Title: LOC_Os03g60400 – 40S ribosomal protein S23, putative, expressed, Oryza sativa [Q8L4F2]

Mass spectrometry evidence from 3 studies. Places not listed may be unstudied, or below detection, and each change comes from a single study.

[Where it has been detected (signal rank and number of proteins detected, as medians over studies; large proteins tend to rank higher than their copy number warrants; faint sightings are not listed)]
* shoot (Oryza sativa with Rhizoctonia solani)	rank 800 of 4300 (1 study)
* shoot	rank 860 of 4300 (1 study)
* leaf (Oryza sativa with Magnaporthe oryzae)	rank 770 of 1600 (1 study)
* leaf	rank 1300 of 4500 (2 studies, 1200 to 1500)

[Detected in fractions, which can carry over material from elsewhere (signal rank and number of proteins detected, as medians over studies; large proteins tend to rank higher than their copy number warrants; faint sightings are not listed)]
* shoot, extracellular vesicles	rank 1000 of 3900 (1 study)